Title: Xenopus tropicalis aldh9a1 – 4-trimethylaminobutyraldehyde dehydrogenase

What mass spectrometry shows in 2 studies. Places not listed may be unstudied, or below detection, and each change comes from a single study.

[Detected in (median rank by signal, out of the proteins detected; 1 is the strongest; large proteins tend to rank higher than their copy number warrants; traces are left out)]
embryo	no. 260 of 1900 (1 study)
back skin	no. 290 of 2100 (1 study)
toe tip	no. 330 of 2300 (1 study)
toe tip with claw	no. 600 of 2100 (1 study)

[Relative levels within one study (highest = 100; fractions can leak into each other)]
back skin 100, toe tip 68, toe tip with claw 33

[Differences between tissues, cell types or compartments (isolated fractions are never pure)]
Xenopus tropicalis; clawed inner toe tips vs back skin: 3× lower (n=3)